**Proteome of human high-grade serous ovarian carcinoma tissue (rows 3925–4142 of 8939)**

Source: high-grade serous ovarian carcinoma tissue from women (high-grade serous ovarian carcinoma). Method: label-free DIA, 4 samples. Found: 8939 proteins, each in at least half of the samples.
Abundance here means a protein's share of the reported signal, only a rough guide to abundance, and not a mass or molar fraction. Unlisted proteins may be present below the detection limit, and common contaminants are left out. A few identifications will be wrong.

3925. RANBP6, Ran-binding protein 6; 24 ppm
3926. FCGR3A, Low affinity immunoglobulin gamma Fc region receptor III-A; 24 ppm
3927. SMN1, Survival motor neuron protein; 24 ppm
3928. IGF2BP1, Insulin-like growth factor 2 mRNA-binding protein 1; 24 ppm
3929. PARS2, Probable proline--tRNA ligase, mitochondrial; 24 ppm
3930. RARRES2, Retinoic acid receptor responder protein 2; 24 ppm
3931. PATL1, Protein PAT1 homolog 1; 24 ppm
3932. MTARC1, Mitochondrial amidoxime-reducing component 1; 24 ppm
3933. LY75, Lymphocyte antigen 75; 24 ppm
3934. TSR1, Pre-rRNA-processing protein TSR1 homolog; 24 ppm
3935. NPL, N-acetylneuraminate lyase; 24 ppm
3936. FABP6, Gastrotropin; 24 ppm, detected in 3 of 4
3937. IMPDH1, Inosine-5'-monophosphate dehydrogenase 1; 24 ppm
3938. C6orf47, Uncharacterized protein C6orf47; 24 ppm
3939. NUDT9, ADP-ribose pyrophosphatase, mitochondrial; 24 ppm
3940. CTHRC1, Collagen triple helix repeat-containing protein 1; 24 ppm
3941. EXOC8, Exocyst complex component 8; 24 ppm
3942. PTDSS1, Phosphatidylserine synthase 1; 24 ppm
3943. TIMM8B, Mitochondrial import inner membrane translocase subunit Tim8 B; 24 ppm
3944. AHSP, Alpha-hemoglobin-stabilizing protein; 24 ppm
3945. NAT14, Probable N-acetyltransferase 14; 24 ppm
3946. DOCK2, Dedicator of cytokinesis protein 2; 24 ppm
3947. ATM, Serine-protein kinase ATM; 23 ppm
3948. GHDC, GH3 domain-containing protein; 23 ppm
3949. PDCL3, Phosducin-like protein 3; 23 ppm
3950. MTHFD2, Bifunctional methylenetetrahydrofolate dehydrogenase/cyclohydrolase, mitochondrial; 23 ppm
3951. IGHV5-51, Immunoglobulin heavy variable 5-51; 23 ppm
3952. DHTKD1, 2-oxoadipate dehydrogenase complex component E1; 23 ppm
3953. SH3BP1, SH3 domain-binding protein 1; 23 ppm
3954. ARMCX3, Armadillo repeat-containing X-linked protein 3; 23 ppm
3955. PIK3C3, Phosphatidylinositol 3-kinase catalytic subunit type 3; 23 ppm
3956. POLG2, DNA polymerase subunit gamma-2; 23 ppm
3957. PLSCR3, Phospholipid scramblase 3; 23 ppm
3958. ACOX3, Peroxisomal acyl-coenzyme A oxidase 3; 23 ppm
3959. DEPTOR, DEP domain-containing mTOR-interacting protein; 23 ppm
3960. ASF1A, Histone chaperone ASF1A; 23 ppm
3961. ABRAXAS2, BRISC complex subunit Abraxas 2; 23 ppm
3962. NCAPD2, Condensin complex subunit 1; 23 ppm
3963. MYO5C, Unconventional myosin-Vc; 23 ppm
3964. WDR13, WD repeat-containing protein 13; 23 ppm
3965. SMAD4, Mothers against decapentaplegic homolog 4; 23 ppm
3966. DCAF8, DDB1- and CUL4-associated factor 8; 23 ppm
3967. VPS54, Vacuolar protein sorting-associated protein 54; 23 ppm
3968. RPRD2, Regulation of nuclear pre-mRNA domain-containing protein 2; 23 ppm
3969. NUDT14, Uridine diphosphate glucose pyrophosphatase NUDT14; 23 ppm
3970. PPP2CB, Serine/threonine-protein phosphatase 2A catalytic subunit beta isoform; 23 ppm
3971. AMDHD2, N-acetylglucosamine-6-phosphate deacetylase; 23 ppm
3972. PDCL, Phosducin-like protein; 23 ppm
3973. ATP6V1B1, V-type proton ATPase subunit B, kidney isoform; 23 ppm
3974. FXN, Frataxin, mitochondrial; 23 ppm
3975. ERBB2, Receptor tyrosine-protein kinase erbB-2; 23 ppm
3976. SUPT16H, FACT complex subunit SPT16; 23 ppm
3977. EGLN1, Egl nine homolog 1; 23 ppm
3978. NUDT16L1, Tudor-interacting repair regulator protein; 23 ppm
3979. CAMK2G, Calcium/calmodulin-dependent protein kinase type II subunit gamma; 23 ppm
3980. DCTN6, Dynactin subunit 6; 23 ppm
3981. RPF2, Ribosome production factor 2 homolog; 23 ppm
3982. DCUN1D5, DCN1-like protein 5; 23 ppm
3983. MRPL51, Large ribosomal subunit protein mL51; 23 ppm
3984. CELSR2, Cadherin EGF LAG seven-pass G-type receptor 2; 23 ppm
3985. ALDH1A2, Retinal dehydrogenase 2; 23 ppm
3986. TP53I11, Tumor protein p53-inducible protein 11; 23 ppm
3987. LACTB, Serine beta-lactamase-like protein LACTB, mitochondrial; 23 ppm
3988. TMC4, Voltage-gated chloride channel TMC4; 23 ppm
3989. DIDO1, Death-inducer obliterator 1; 23 ppm
3990. BOP1, Ribosome biogenesis protein BOP1; 23 ppm
3991. ARHGAP18, Rho GTPase-activating protein 18; 23 ppm
3992. POM121C, Nuclear envelope pore membrane protein POM 121C; 23 ppm
3993. SMYD5, Protein-lysine N-trimethyltransferase SMYD5; 23 ppm
3994. WASH6P, WAS protein family homolog 6; 23 ppm
3995. FETUB, Fetuin-B; 23 ppm
3996. SCIN, Scinderin; 23 ppm
3997. SNX17, Sorting nexin-17; 23 ppm
3998. ABCA1, Phospholipid-transporting ATPase ABCA1; 23 ppm
3999. ETV6, Transcription factor ETV6; 23 ppm
4000. AP1M2, AP-1 complex subunit mu-2; 23 ppm
4001. NOL6, Nucleolar protein 6; 23 ppm
4002. GSTA1, Glutathione S-transferase A1; 23 ppm
4003. AQR, RNA helicase aquarius; 23 ppm
4004. DMD, Dystrophin; 23 ppm
4005. OSBPL1A, Oxysterol-binding protein-related protein 1; 23 ppm
4006. YY1, Transcriptional repressor protein YY1; 23 ppm
4007. POLR2J/POLR2J3, DNA-directed RNA polymerase II subunit RPB11-a; 23 ppm
4008. PCIF1, mRNA (2'-O-methyladenosine-N(6)-)-methyltransferase; 23 ppm
4009. NLRX1, NLR family member X1; 23 ppm
4010. CCDC170, Coiled-coil domain-containing protein 170; 23 ppm
4011. PIP4P1, Type 1 phosphatidylinositol 4,5-bisphosphate 4-phosphatase; 23 ppm
4012. SUN1, SUN domain-containing protein 1; 23 ppm
4013. PHAX, Phosphorylated adapter RNA export protein; 23 ppm
4014. SYK, Tyrosine-protein kinase SYK; 23 ppm
4015. IGLV3-9, Immunoglobulin lambda variable 3-9; 23 ppm
4016. RNASEH2A, Ribonuclease H2 subunit A; 23 ppm
4017. CHD8, Chromodomain-helicase-DNA-binding protein 8; 23 ppm
4018. MRPL28, Large ribosomal subunit protein bL28m; 23 ppm
4019. HSPA12A, Heat shock 70 kDa protein 12A; 23 ppm
4020. PPOX, Protoporphyrinogen oxidase; 23 ppm
4021. AHCYL2, Adenosylhomocysteinase 3; 23 ppm
4022. SDF2, Stromal cell-derived factor 2; 23 ppm
4023. BTD, Biotinidase; 23 ppm
4024. KYAT3, Kynurenine--oxoglutarate transaminase 3; 23 ppm
4025. MRPS15, Small ribosomal subunit protein uS15m; 23 ppm
4026. PCYOX1L, Prenylcysteine oxidase 1-like; 23 ppm
4027. MRPL2, Large ribosomal subunit protein uL2m; 23 ppm
4028. POLR2G, DNA-directed RNA polymerase II subunit RPB7; 23 ppm
4029. TBC1D23, TBC1 domain family member 23; 22 ppm
4030. DOCK1, Dedicator of cytokinesis protein 1; 22 ppm
4031. ST14, Suppressor of tumorigenicity 14 protein; 22 ppm
4032. NME9, Thioredoxin domain-containing protein 6; 22 ppm, detected in 3 of 4
4033. MAPK13, Mitogen-activated protein kinase 13; 22 ppm
4034. COL5A1, Collagen alpha-1(V) chain; 22 ppm
4035. UBE2Q1, Ubiquitin-conjugating enzyme E2 Q1; 22 ppm
4036. P3H4, Endoplasmic reticulum protein SC65; 22 ppm
4037. GOLGA8T, Golgin subfamily A member 8T; 22 ppm, detected in 2 of 4
4038. AKR1C2, Aldo-keto reductase family 1 member C2; 22 ppm
4039. MFN1, Mitofusin-1; 22 ppm
4040. PARD3, Partitioning defective 3 homolog; 22 ppm
4041. CHP1, Calcineurin B homologous protein 1; 22 ppm
4042. TIMM22, Mitochondrial import inner membrane translocase subunit Tim22; 22 ppm
4043. EFNB1, Ephrin-B1; 22 ppm
4044. PLEKHF1, Pleckstrin homology domain-containing family F member 1; 22 ppm
4045. CCDC97, Coiled-coil domain-containing protein 97; 22 ppm
4046. THTPA, Thiamine-triphosphatase; 22 ppm
4047. TMBIM1, Protein lifeguard 3; 22 ppm
4048. USP3, Ubiquitin carboxyl-terminal hydrolase 3; 22 ppm
4049. EP400, E1A-binding protein p400; 22 ppm
4050. TGFB1I1, Transforming growth factor beta-1-induced transcript 1 protein; 22 ppm
4051. LPA, Apolipoprotein(a); 22 ppm
4052. TIMMDC1, Complex I assembly factor TIMMDC1, mitochondrial; 22 ppm
4053. TMEM106B, Transmembrane protein 106B; 22 ppm
4054. TUBGCP2, Gamma-tubulin complex component 2; 22 ppm
4055. AHCTF1, Protein ELYS; 22 ppm
4056. MAPKAPK3, MAP kinase-activated protein kinase 3; 22 ppm
4057. DNAJC19, Mitochondrial import inner membrane translocase subunit TIM14; 22 ppm
4058. MYO18B, Unconventional myosin-XVIIIb; 22 ppm
4059. USP11, Ubiquitin carboxyl-terminal hydrolase 11; 22 ppm
4060. IGFBP3, Insulin-like growth factor-binding protein 3; 22 ppm
4061. HTRA1, Serine protease HTRA1; 22 ppm
4062. WARS2, Tryptophan--tRNA ligase, mitochondrial; 22 ppm
4063. USP48, Ubiquitin carboxyl-terminal hydrolase 48; 22 ppm
4064. ASCC3, Activating signal cointegrator 1 complex subunit 3; 22 ppm
4065. USP8, Ubiquitin carboxyl-terminal hydrolase 8; 22 ppm
4066. YEATS4, YEATS domain-containing protein 4; 22 ppm
4067. PBRM1, Protein polybromo-1; 22 ppm
4068. NAA35, N-alpha-acetyltransferase 35, NatC auxiliary subunit; 22 ppm
4069. RASSF4, Ras association domain-containing protein 4; 22 ppm
4070. ZFP91, E3 ubiquitin-protein ligase ZFP91; 22 ppm
4071. LRATD2, Protein LRATD2; 22 ppm
4072. PRMT3, Protein arginine N-methyltransferase 3; 22 ppm
4073. SMDT1, Essential MCU regulator, mitochondrial; 22 ppm
4074. MDM1, Nuclear protein MDM1; 22 ppm
4075. SPNS1, Protein spinster homolog 1; 22 ppm
4076. THBS2, Thrombospondin-2; 22 ppm
4077. OTUD4, OTU domain-containing protein 4; 22 ppm
4078. BOLA3, BolA-like protein 3; 22 ppm
4079. SCFD2, Sec1 family domain-containing protein 2; 22 ppm
4080. INTS13, Integrator complex subunit 13; 22 ppm
4081. GMEB2, Glucocorticoid modulatory element-binding protein 2; 22 ppm
4082. VWA1, von Willebrand factor A domain-containing protein 1; 22 ppm
4083. GSTT2/GSTT2B, Glutathione S-transferase theta-2; 22 ppm
4084. DYRK1A, Dual specificity tyrosine-phosphorylation-regulated kinase 1A; 22 ppm
4085. TRMT2A, tRNA (uracil-5-)-methyltransferase homolog A; 22 ppm
4086. NOPCHAP1, NOP protein chaperone 1; 22 ppm
4087. LTBP2, Latent-transforming growth factor beta-binding protein 2; 22 ppm
4088. SP1, Transcription factor Sp1; 22 ppm
4089. Q6ZSR9, Uncharacterized protein FLJ45252; 22 ppm
4090. ARSA, Arylsulfatase A; 22 ppm
4091. STX17, Syntaxin-17; 22 ppm
4092. HDAC7, Histone deacetylase 7; 22 ppm
4093. STK10, Serine/threonine-protein kinase 10; 22 ppm
4094. ITGAM, Integrin alpha-M; 22 ppm
4095. KIAA1191, Putative monooxygenase p33MONOX; 22 ppm
4096. TOP2B, DNA topoisomerase 2-beta; 22 ppm
4097. AP5S1, AP-5 complex subunit sigma-1; 22 ppm
4098. IGFALS, Insulin-like growth factor-binding protein complex acid labile subunit; 22 ppm
4099. CSNK1G2, Casein kinase I isoform gamma-2; 22 ppm
4100. SHH, Sonic hedgehog protein; 22 ppm
4101. S100A14, Protein S100-A14; 22 ppm
4102. ERBIN, Erbin; 22 ppm
4103. FCN3, Ficolin-3; 22 ppm
4104. SCOC, Short coiled-coil protein; 22 ppm
4105. ISLR, Immunoglobulin superfamily containing leucine-rich repeat protein; 22 ppm
4106. RRM2, Ribonucleoside-diphosphate reductase subunit M2; 22 ppm
4107. PSEN1, Presenilin-1; 22 ppm
4108. PRKACB, cAMP-dependent protein kinase catalytic subunit beta; 22 ppm
4109. DOCK11, Dedicator of cytokinesis protein 11; 22 ppm
4110. CLMN, Calmin; 22 ppm
4111. ARMC6, Armadillo repeat-containing protein 6; 22 ppm
4112. RCOR1, REST corepressor 1; 22 ppm
4113. COG6, Conserved oligomeric Golgi complex subunit 6; 22 ppm
4114. MPZL1, Myelin protein zero-like protein 1; 22 ppm
4115. BTN3A3, Butyrophilin subfamily 3 member A3; 22 ppm
4116. RNF31, E3 ubiquitin-protein ligase RNF31; 22 ppm
4117. USE1, Vesicle transport protein USE1; 22 ppm
4118. RIOX1, Ribosomal oxygenase 1; 22 ppm
4119. COBLL1, Cordon-bleu protein-like 1; 22 ppm
4120. FAM210A, Protein FAM210A; 22 ppm
4121. CLPX, ATP-dependent clpX-like chaperone, mitochondrial; 22 ppm
4122. SHC1, SHC-transforming protein 1; 22 ppm
4123. CPSF4, Cleavage and polyadenylation specificity factor subunit 4; 22 ppm
4124. TBC1D5, TBC1 domain family member 5; 22 ppm
4125. MAP2K6, Dual specificity mitogen-activated protein kinase kinase 6; 22 ppm
4126. SPAG7, Sperm-associated antigen 7; 21 ppm
4127. NRBP2, Nuclear receptor-binding protein 2; 21 ppm
4128. GXYLT1, Glucoside xylosyltransferase 1; 21 ppm
4129. ZC2HC1A, Zinc finger C2HC domain-containing protein 1A; 21 ppm
4130. RAC3, Ras-related C3 botulinum toxin substrate 3; 21 ppm
4131. PI4KA, Phosphatidylinositol 4-kinase alpha; 21 ppm
4132. BIRC6, Dual E2 ubiquitin-conjugating enzyme/E3 ubiquitin-protein ligase BIRC6; 21 ppm
4133. KIFC1, Kinesin-like protein KIFC1; 21 ppm
4134. RNF40, E3 ubiquitin-protein ligase BRE1B; 21 ppm
4135. USP4, Ubiquitin carboxyl-terminal hydrolase 4; 21 ppm
4136. PPP1R10, Serine/threonine-protein phosphatase 1 regulatory subunit 10; 21 ppm
4137. MFF, Mitochondrial fission factor; 21 ppm
4138. DDX41, Probable ATP-dependent RNA helicase DDX41; 21 ppm
4139. UTP3, Something about silencing protein 10; 21 ppm
4140. ADGRE5, Adhesion G protein-coupled receptor E5; 21 ppm
4141. RABEP2, Rab GTPase-binding effector protein 2; 21 ppm
4142. GPHN, Gephyrin; 21 ppm